aacs (Acetoacetyl-CoA synthetase), Danio rerio [A3QK15]

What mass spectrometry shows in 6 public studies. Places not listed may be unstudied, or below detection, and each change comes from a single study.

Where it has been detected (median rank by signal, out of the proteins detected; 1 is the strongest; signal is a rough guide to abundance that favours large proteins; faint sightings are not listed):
• PAC2 cells; rank 320 of 6400 (1 study)
• liver; rank 2900 of 5200 (1 study)
• embryo; rank 3200 of 5700 (2 studies, 2500 to 3900)
• atrium; rank 3200 of 5300 (1 study)
• ventricle; rank 3200 of 5000 (1 study)
• larval trunk; rank 3800 of 6800 (1 study)

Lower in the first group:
• day 28 (late stationary phase) vs day 4 (early exponential phase), in zebrafish PAC2 embryonic cell line cultured cells: 2.4× (n=3)
• day 18 (early stationary phase) vs day 7 (mid-exponential phase), in zebrafish PAC2 embryonic cell line cultured cells: 1.6× (n=3)